## Protein content of membrane fractions from cultured rat embryonic cortical and hippocampal neurons (rows 1–233 of 2330)

Neurons were dissociated from the cortex and hippocampus of embryonic day 18 rat embryos. They were grown in glia-conditioned Neurobasal medium with AraC added to block dividing glial cells, and a membrane fraction was then prepared. The study also transduced such cultures with adeno-associated viruses carrying GFP alone or GFP with shRNAs.

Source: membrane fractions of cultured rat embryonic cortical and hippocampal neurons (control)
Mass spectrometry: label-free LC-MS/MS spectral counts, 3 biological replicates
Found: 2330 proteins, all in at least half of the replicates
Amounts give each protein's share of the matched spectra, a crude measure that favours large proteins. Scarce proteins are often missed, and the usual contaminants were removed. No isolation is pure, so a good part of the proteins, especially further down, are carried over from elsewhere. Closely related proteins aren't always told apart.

| rank | gene name | amount (%) | seen in | known location |
| --- | --- | --- | --- | --- |
| 1 | Tuba1a | 1.7 | 3/3 | cytoplasm and cytoskeleton |
| 2 | TUBB | 1.6 | 3/3 | cytoplasm and cytoskeleton |
| 3 | ACTB | 1.1 | 3/3 | cytoplasm and cytoskeleton |
| 4 | Dync1h1 | 0.98 | 3/3 | cytoplasm and cytoskeleton |
| 5 | Sptan1 | 0.85 | 3/3 | cytoplasm and cytoskeleton |
| 6 | Atp5f1b | 0.53 | 3/3 | mitochondrion |
| 7 | Atp1a3 | 0.53 | 3/3 | cell membrane |
| 8 | Dpysl2 | 0.51 | 3/3 | cytoplasm and cytosol |
| 9 | Atp5f1a | 0.44 | 3/3 | mitochondrion and cell membrane |
| 10 | Tubb2a | 0.44 | 3/3 | cytoplasm and cytoskeleton |
| 11 | Hspa8 | 0.44 | 3/3 | cytoplasm and melanosome |
| 12 | Fasn | 0.44 | 3/3 | cytoplasm and melanosome |
| 13 | Stxbp1 | 0.39 | 3/3 | cytoplasm and cytosol |
| 14 | Slc25a4 | 0.39 | 3/3 | mitochondrion and membrane |
| 15 | TUBB3 | 0.38 | 3/3 | cytoplasm and cytoskeleton |
| 16 | Dnm1 | 0.37 | 3/3 | cytoplasmic vesicle and clathrin-coated vesicle |
| 17 | Gapdh | 0.37 | 3/3 | cytoplasm and cytosol |
| 18 | Ap2b1 | 0.36 | 3/3 | cell membrane and membrane |
| 19 | Dpysl3 | 0.36 | 3/3 | cytoplasm and cell projection |
| 20 | Ywhaz | 0.34 | 3/3 | cytoplasm and melanosome |
| 21 | Nsf | 0.34 | 3/3 | cytoplasm |
| 22 | Gnao1 | 0.33 | 3/3 | cell membrane and membrane |
| 23 | Eef2 | 0.33 | 3/3 | cytoplasm and nucleus |
| 24 | Hspd1 | 0.32 | 3/3 | mitochondrion |
| 25 | Hk1 | 0.32 | 3/3 | mitochondrion and cytoplasm |
| 26 | Ncam1 | 0.31 | 3/3 | cell membrane |
| 27 | Sptbn2 | 0.3 | 3/3 | cytoplasm and cytoskeleton |
| 28 | Crmp1 | 0.3 | 3/3 | cytoplasm and cytoskeleton |
| 29 | Pkm | 0.3 | 3/3 | cytoplasm and nucleus |
| 30 | Gdi1 | 0.3 | 3/3 | cytoplasm and Golgi |
| 31 | Eno1 | 0.29 | 3/3 | cytoplasm and cell membrane |
| 32 | Ap2a2 | 0.28 | 3/3 | cell membrane and membrane |
| 33 | Uba1 | 0.27 | 3/3 | cytoplasm and mitochondrion |
| 34 | Dpysl5 | 0.27 | 3/3 | cytoplasm |
| 35 | Map1b | 0.27 | 3/3 | cytoplasm and cytoskeleton |
| 36 | Map2 | 0.25 | 3/3 | cytoplasm and cytoskeleton |
| 37 | Syn1 | 0.25 | 3/3 | synapse and Golgi |
| 38 | Hsp90aa1 | 0.24 | 3/3 | nucleus and cytoplasm |
| 39 | Vcp | 0.23 | 3/3 | cytoplasm and cytosol |
| 40 | Atp6v0a1 | 0.23 | 3/3 | cytoplasmic vesicle and clathrin-coated vesicle membrane |
| 41 | Lrpprc | 0.23 | 3/3 | mitochondrion and nucleus |
| 42 | Hsp90ab1 | 0.23 | 3/3 | cytoplasm and melanosome |
| 43 | YWHAE | 0.23 | 3/3 | nucleus and cytoplasm |
| 44 | Cct2 | 0.22 | 3/3 | cytoplasm |
| 45 | Rtn4 | 0.22 | 3/3 | endoplasmic reticulum and cell membrane |
| 46 | Gnb1 | 0.22 | 3/3 |  |
| 47 | Aco2 | 0.21 | 3/3 | mitochondrion |
| 48 | Prkar2b | 0.21 | 3/3 | cytoplasm and cell membrane |
| 49 | Hspa4 | 0.21 | 3/3 | cytoplasm |
| 50 | Srcin1 | 0.2 | 3/3 | cytoplasm and cytoskeleton |
| 51 | Atp6v1b2 | 0.2 | 3/3 | apical cell membrane and melanosome |
| 52 | Rps27a | 0.2 | 3/3 | cytoplasm and nucleus |
| 53 | Dctn1 | 0.2 | 3/3 | cytoplasm and cytoskeleton |
| 54 | Cand1 | 0.2 | 3/3 | cytoplasm and nucleus |
| 55 | Dnm1l | 0.2 | 3/3 | cytoplasm and cytosol |
| 56 | Vdac1 | 0.2 | 3/3 | mitochondrion and cell membrane |
| 57 | Vim | 0.2 | 3/3 | cytoplasm and cytoskeleton |
| 58 | Mdh2 | 0.2 | 3/3 | mitochondrion |
| 59 | SYT1 | 0.19 | 3/3 | cytoplasmic vesicle and secretory vesicle membrane |
| 60 | Macf1 | 0.19 | 3/3 | cytoplasm and cytoskeleton |
| 61 | Pfkp | 0.19 | 3/3 | cytoplasm |
| 62 | Plec | 0.19 | 3/3 | cytoplasm and cytoskeleton |
| 63 | Ppia | 0.19 | 3/3 | cytoplasm and secreted |
| 64 | Tcp1 | 0.19 | 3/3 | cytoplasm and cytosol |
| 65 | Ckb | 0.19 | 3/3 | cytoplasm and cytosol |
| 66 | Hspa5 | 0.19 | 3/3 | endoplasmic reticulum and melanosome |
| 67 | Syn2 | 0.19 | 3/3 | synapse |
| 68 | Hsp90b1 | 0.18 | 3/3 | endoplasmic reticulum and sarcoplasmic reticulum lumen |
| 69 | Eef1a1 | 0.18 | 3/3 | cytoplasm and nucleus |
| 70 | Ap2m1 | 0.18 | 3/3 | cell membrane and membrane |
| 71 | Cntn1 | 0.18 | 3/3 | cell membrane |
| 72 | Got2 | 0.18 | 3/3 | mitochondrion and cell membrane |
| 73 | Acly | 0.18 | 3/3 | cytoplasm and cytosol |
| 74 | Pdia3 | 0.18 | 3/3 | endoplasmic reticulum and melanosome |
| 75 | Cct4 | 0.18 | 3/3 | cytoplasm and melanosome |
| 76 | Aars1 | 0.18 | 3/3 | cytoplasm and nucleus |
| 77 | Synj1 | 0.18 | 3/3 | membrane and cytoplasm |
| 78 | Ldha | 0.17 | 3/3 | cytoplasm |
| 79 | Oxct1 | 0.17 | 3/3 | mitochondrion |
| 80 | Clasp2 | 0.17 | 3/3 | cytoplasm and cytoskeleton |
| 81 | Ndufs1 | 0.17 | 3/3 | mitochondrion |
| 82 | Tpp2 | 0.17 | 3/3 | cytoplasm and nucleus |
| 83 | Tkt | 0.17 | 3/3 |  |
| 84 | Fscn1 | 0.17 | 3/3 | cytoplasm and cytosol |
| 85 | Cct5 | 0.17 | 3/3 | cytoplasm and cytoskeleton |
| 86 | Actr3 | 0.17 | 3/3 | cytoplasm and cytoskeleton |
| 87 | Epb41l1 | 0.16 | 3/3 | cytoplasm and cytoskeleton |
| 88 | Dbn1 | 0.16 | 3/3 | cytoplasm and cell projection |
| 89 | Cct3 | 0.16 | 3/3 | cytoplasm |
| 90 | Cap1 | 0.16 | 3/3 | cell membrane |
| 91 | Myh10 | 0.16 | 3/3 | cell projection and lamellipodium |
| 92 | Aldoa | 0.16 | 3/3 | cytoplasm and myofibril |
| 93 | Abat | 0.16 | 3/3 | mitochondrion |
| 94 | Ina | 0.16 | 3/3 |  |
| 95 | Camk2a | 0.16 | 3/3 | synapse and postsynaptic density |
| 96 | Camkv | 0.16 | 3/3 | cell membrane and cytoplasmic vesicle membrane |
| 97 | Atp1a1 | 0.16 | 3/3 | cell membrane and basolateral cell membrane |
| 98 | Cs | 0.15 | 3/3 | mitochondrion |
| 99 | Pgk1 | 0.15 | 3/3 | cytoplasm and cytosol |
| 100 | Gpi | 0.15 | 3/3 | cytoplasm and secreted |
| 101 | Gda | 0.15 | 3/3 |  |
| 102 | Uqcrc1 | 0.15 | 3/3 | mitochondrion |
| 103 | Hyou1 | 0.15 | 3/3 | endoplasmic reticulum |
| 104 | Nckap1 | 0.15 | 3/3 | cell membrane and cell projection |
| 105 | Gap43 | 0.15 | 3/3 | cell membrane and cell projection |
| 106 | Immt | 0.15 | 3/3 | mitochondrion |
| 107 | Opa1 | 0.15 | 3/3 | mitochondrion |
| 108 | Gdi2 | 0.15 | 3/3 | cytoplasm and membrane |
| 109 | Actn4 | 0.15 | 3/3 | nucleus and cytoplasm |
| 110 | Map6 | 0.15 | 3/3 | cytoplasm and cytoskeleton |
| 111 | Ptprs | 0.14 | 3/3 | cell membrane and cell projection |
| 112 | Stx1b | 0.14 | 3/3 | membrane |
| 113 | CALM1/CALM2/CALM3 | 0.14 | 3/3 | cytoplasm and cytoskeleton |
| 114 | Slc25a3 | 0.14 | 3/3 | mitochondrion |
| 115 | Hnrnpu | 0.14 | 3/3 | nucleus and chromosome |
| 116 | H4c2 | 0.14 | 3/3 | nucleus and chromosome |
| 117 | Pdha1 | 0.14 | 3/3 | mitochondrion |
| 118 | Hsph1 | 0.14 | 3/3 | cytoplasm |
| 119 | Psmd2 | 0.14 | 3/3 |  |
| 120 | Trio | 0.14 | 3/3 | cytoplasm and cell projection |
| 121 | Idh1 | 0.14 | 3/3 | cytoplasm and cytosol |
| 122 | Eno2 | 0.14 | 3/3 | cytoplasm and cell membrane |
| 123 | Sv2a | 0.14 | 3/3 | presynapse and cytoplasmic vesicle |
| 124 | Dpysl4 | 0.14 | 3/3 | cytoplasm |
| 125 | Gls | 0.14 | 3/3 | mitochondrion and cytoplasm |
| 126 | Cxadr | 0.14 | 3/3 | cell membrane and basolateral cell membrane |
| 127 | PGAM1 | 0.13 | 3/3 |  |
| 128 | Wdr7 | 0.13 | 3/3 |  |
| 129 | Septin7 | 0.13 | 3/3 | cytoplasm and chromosome |
| 130 | Uggt1 | 0.13 | 3/3 | endoplasmic reticulum |
| 131 | Septin11 | 0.13 | 3/3 | cytoplasm and cytoskeleton |
| 132 | Gria2 | 0.13 | 3/3 | cell membrane and postsynaptic cell membrane |
| 133 | Stip1 | 0.13 | 3/3 | cytoplasm and nucleus |
| 134 | Mapk1 | 0.13 | 3/3 | cytoplasm and cytoskeleton |
| 135 | Pafah1b1 | 0.13 | 3/3 | cytoplasm and cytoskeleton |
| 136 | Snap25 | 0.13 | 3/3 | cytoplasm and perinuclear region |
| 137 | Sdha | 0.13 | 3/3 | mitochondrion |
| 138 | Phb2 | 0.13 | 3/3 | mitochondrion and cytoplasm |
| 139 | Canx | 0.13 | 3/3 | endoplasmic reticulum and mitochondrion |
| 140 | Pcyox1 | 0.13 | 3/3 | lysosome |
| 141 | Klc1 | 0.13 | 3/3 | cell projection and growth cone |
| 142 | Pygb | 0.12 | 3/3 |  |
| 143 | Rtn1 | 0.12 | 3/3 | endoplasmic reticulum and Golgi |
| 144 | Cfl1 | 0.12 | 3/3 | nucleus and cytoplasm |
| 145 | Ogdh | 0.12 | 3/3 | mitochondrion and nucleus |
| 146 | Eef1g | 0.12 | 3/3 |  |
| 147 | GPM6A | 0.12 | 3/3 | cell membrane and cell projection |
| 148 | Cacna2d1 | 0.12 | 3/3 | membrane and cell membrane |
| 149 | Kif1a | 0.12 | 3/3 | cytoplasm and cytoskeleton |
| 150 | HNRNPK | 0.12 | 3/3 | cytoplasm and nucleus |
| 151 | Rtn3 | 0.12 | 3/3 | endoplasmic reticulum and Golgi |
| 152 | Gnai2 | 0.12 | 3/3 | cytoplasm and cell membrane |
| 153 | ACTR1A | 0.12 | 3/3 | cytoplasm and cytoskeleton |
| 154 | Tpi1 | 0.12 | 3/3 | cytoplasm |
| 155 | Amph | 0.12 | 3/3 | cytoplasmic vesicle and secretory vesicle |
| 156 | Ncdn | 0.12 | 3/3 | cytoplasm and cytosol |
| 157 | Pdhb | 0.12 | 3/3 | mitochondrion |
| 158 | Ywhaq | 0.12 | 3/3 | cytoplasm |
| 159 | Prkca | 0.12 | 3/3 | cytoplasm and cell membrane |
| 160 | Atp5pb | 0.12 | 3/3 | mitochondrion |
| 161 | Acad9 | 0.12 | 3/3 | mitochondrion |
| 162 | Calr | 0.12 | 3/3 | endoplasmic reticulum and cytoplasm |
| 163 | Atp2b2 | 0.12 | 3/3 | cell membrane and synapse |
| 164 | Uchl1 | 0.12 | 3/3 | cytoplasm and endoplasmic reticulum |
| 165 | Atp6v1c1 | 0.12 | 3/3 | cytoplasmic vesicle and secretory vesicle |
| 166 | Ywhah | 0.12 | 3/3 | cytoplasm |
| 167 | Prkacb | 0.12 | 3/3 | cytoplasm and cell membrane |
| 168 | Rufy3 | 0.12 | 3/3 | cytoplasm and endomembrane system |
| 169 | Tufm | 0.12 | 3/3 | mitochondrion |
| 170 | Pabpc1 | 0.11 | 3/3 | cytoplasm and stress granule |
| 171 | Atl1 | 0.11 | 3/3 | endoplasmic reticulum and Golgi |
| 172 | ARPC2 | 0.11 | 3/3 | cytoplasm and cytoskeleton |
| 173 | Pacsin1 | 0.11 | 3/3 | cytoplasm and cell projection |
| 174 | Stx1a | 0.11 | 3/3 | cytoplasmic vesicle and secretory vesicle |
| 175 | Mdh1 | 0.11 | 3/3 | cytoplasm and cytosol |
| 176 | YWHAG | 0.11 | 3/3 | cytoplasm and cytosol |
| 177 | Atp1b1 | 0.11 | 3/3 | cell membrane and apical cell membrane |
| 178 | Gad2 | 0.11 | 3/3 | cytoplasm and cytosol |
| 179 | Pfkl | 0.11 | 3/3 | cytoplasm |
| 180 | Plcb1 | 0.11 | 3/3 | nucleus and cytoplasm |
| 181 | Gnb2 | 0.11 | 3/3 | cytoplasm and perinuclear region |
| 182 | Pde2a | 0.11 | 3/3 | cell membrane and cytoplasm |
| 183 | Camk2b | 0.11 | 2/3 | sarcoplasmic reticulum membrane and synapse |
| 184 | Prkcg | 0.11 | 3/3 | cytoplasm and perinuclear region |
| 185 | Wdr1 | 0.11 | 3/3 | cytoplasm and cytoskeleton |
| 186 | Ehd3 | 0.11 | 3/3 | recycling endosome membrane and cell membrane |
| 187 | Add1 | 0.11 | 3/3 | cytoplasm and cytoskeleton |
| 188 | Lonp1 | 0.11 | 3/3 | mitochondrion |
| 189 | Acat1 | 0.11 | 3/3 | mitochondrion |
| 190 | Xpo1 | 0.11 | 3/3 | cytoplasm and nucleus |
| 191 | Idh3a | 0.11 | 3/3 | mitochondrion |
| 192 | Ppp3ca | 0.11 | 3/3 | cytoplasm and cell membrane |
| 193 | Gpd2 | 0.11 | 3/3 | mitochondrion |
| 194 | Gnas | 0.1 | 3/3 | cell membrane and apical cell membrane |
| 195 | Tomm70 | 0.1 | 3/3 | mitochondrion |
| 196 | Snrnp200 | 0.1 | 3/3 | nucleus |
| 197 | Baiap2 | 0.1 | 3/3 | cytoplasm and membrane |
| 198 | Cdc42bpb | 0.1 | 3/3 | cytoplasm and cell membrane |
| 199 | Hnrnpl | 0.1 | 3/3 | nucleus and nucleoplasm |
| 200 | Trap1 | 0.1 | 3/3 | mitochondrion |
| 201 | Idh3B | 0.1 | 3/3 | mitochondrion |
| 202 | Dlat | 0.1 | 3/3 | mitochondrion |
| 203 | Got1 | 0.1 | 3/3 | cytoplasm |
| 204 | Sh3gl2 | 0.1 | 3/3 | cytoplasm and membrane |
| 205 | Ywhab | 0.1 | 3/3 | cytoplasm and melanosome |
| 206 | Septin5 | 0.1 | 3/3 | cytoplasm and cytoskeleton |
| 207 | Pak3 | 0.1 | 3/3 | cytoplasm |
| 208 | Prep | 0.1 | 3/3 | cytoplasm |
| 209 | Arpc1a | 0.1 | 3/3 | cytoplasm and cytoskeleton |
| 210 | Acot7 | 0.099 | 3/3 | cytoplasm and cytosol |
| 211 | Dld | 0.099 | 3/3 | mitochondrion and nucleus |
| 212 | Acsl4 | 0.099 | 3/3 | mitochondrion and peroxisome |
| 213 | Add2 | 0.098 | 3/3 | cytoplasm and cytoskeleton |
| 214 | Tfrc | 0.098 | 3/3 | cell membrane and melanosome |
| 215 | Pacs1 | 0.097 | 3/3 | Golgi |
| 216 | Uqcrc2 | 0.097 | 3/3 | mitochondrion |
| 217 | Hnrnpa1 | 0.097 | 3/3 | nucleus and cytoplasm |
| 218 | Gfap | 0.096 | 3/3 | cytoplasm |
| 219 | Vamp2 | 0.096 | 3/3 | cytoplasmic vesicle and secretory vesicle |
| 220 | Capzb | 0.096 | 3/3 | cytoplasm and cytoskeleton |
| 221 | Rab7a | 0.095 | 3/3 | cytoplasmic vesicle and phagosome membrane |
| 222 | Erc1 | 0.095 | 3/3 | cytoplasm and cytoskeleton |
| 223 | Pc | 0.095 | 3/3 | mitochondrion |
| 224 | Phb1 | 0.094 | 3/3 | mitochondrion and nucleus |
| 225 | Syp | 0.094 | 3/3 | cytoplasmic vesicle and secretory vesicle |
| 226 | Kif21b | 0.093 | 3/3 | cytoplasm and cytoskeleton |
| 227 | Pi4ka | 0.093 | 3/3 | cytoplasm and cell membrane |
| 228 | Acat2 | 0.093 | 3/3 | cytoplasm and cytosol |
| 229 | Coro1a | 0.093 | 3/3 | cytoplasm and cytoskeleton |
| 230 | Por | 0.093 | 3/3 | endoplasmic reticulum |
| 231 | Ldhb | 0.093 | 3/3 | cytoplasm and mitochondrion |
| 232 | Abr | 0.093 | 3/3 | cell projection and dendritic spine |
| 233 | Vat1 | 0.092 | 3/3 | cytoplasm and mitochondrion |

Tubulins, cytoplasmic dynein and non-erythrocytic spectrin lead the list. The neuron-specific sodium pump subunit Atp1a3 and several collapsin response mediator proteins (Dpysl2, Dpysl3, Dpysl5, Crmp1), typical of growing neurites, are among the most abundant proteins. Mitochondrial ATP synthase, the ADP/ATP translocase and chaperones are also prominent, which shows that this is a crude membrane preparation containing organelles and cytoskeleton rather than purified plasma membrane.